## Pseudomonas putida PP_4517, YecA family protein

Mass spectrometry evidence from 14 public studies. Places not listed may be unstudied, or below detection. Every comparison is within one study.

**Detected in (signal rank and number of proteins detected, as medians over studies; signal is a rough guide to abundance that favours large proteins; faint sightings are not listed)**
- cultured cells — no. 800 of 2000 (14 studies, middle half 720 to 890)

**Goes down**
- acetate vs glucose as carbon source [Pseudomonas putida KT2440 wild-type strain cultures]: 2.5-fold (n=3)

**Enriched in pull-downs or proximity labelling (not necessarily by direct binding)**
- PQQ2 probe vs native PQQ [Pseudomonas putida KT2440 cells labeled in situ and enriched on streptavidin]: 2.1-fold (n=4)